**VIII-A, Myosin-3, Arabidopsis thaliana [F4I507]**

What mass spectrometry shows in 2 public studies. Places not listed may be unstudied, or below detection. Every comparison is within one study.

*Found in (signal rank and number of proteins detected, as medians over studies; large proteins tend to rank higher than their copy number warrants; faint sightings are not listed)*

seedling: no. 3000 of 5800 (1 study)

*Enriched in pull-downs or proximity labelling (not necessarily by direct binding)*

anti-GFP pull-downs from leaves of adult Arabidopsis thaliana plants inoculated with Pseudomonas syringae pv. tomato DC3000 hrcC-; YFP-RH3 pull-down vs untransformed control, Pst DC3000 hrcC- inoculated: quantified only in RH3 hrcC- (n=3)
anti-GFP pull-downs from leaves of adult Arabidopsis thaliana plants inoculated with Pseudomonas syringae pv. tomato DC3000 (HopZ1a); YFP-RH3 pull-down vs untransformed control, Pst DC3000 (HopZ1a) inoculated: quantified only in RH3 HopZ1a (n=3)